Drosophila melanogaster Uros1 (Uroporphyrinogen-III synthase) [Q9W3B3]

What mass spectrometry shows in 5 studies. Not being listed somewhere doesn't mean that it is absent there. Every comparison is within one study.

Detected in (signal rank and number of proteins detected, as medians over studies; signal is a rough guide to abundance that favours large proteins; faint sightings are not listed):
flight muscle [#900 of 2200 (1 study)]
testis [#2200 of 5700 (1 study)]
prepupa [#4400 of 6900 (1 study)]

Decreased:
salm knockdown vs wild type — indirect flight muscles of adult Drosophila melanogaster — 2.8× (n=2)
POLγ exonuclease-deficient mtDNA mutator vs tamas wild-type control — whole third instar Drosophila melanogaster larvae — 1.5× (n=4)